PA2173 (DUF2892 domain-containing protein) in Pseudomonas aeruginosa

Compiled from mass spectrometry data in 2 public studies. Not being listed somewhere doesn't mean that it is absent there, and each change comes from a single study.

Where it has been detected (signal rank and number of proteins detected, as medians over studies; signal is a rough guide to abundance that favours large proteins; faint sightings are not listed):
cultured cells; no. 2200 of 3300 (2 studies, 1800 to 2500)

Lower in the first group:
oxaborole-resistant mutant 10 vs wild type, in Pseudomonas aeruginosa cultured in LB medium to early stationary phase: 2x (n=4)
oxaborole-resistant mutant 11 vs wild type, in Pseudomonas aeruginosa cultured in LB medium to early stationary phase: 1.8x (n=4)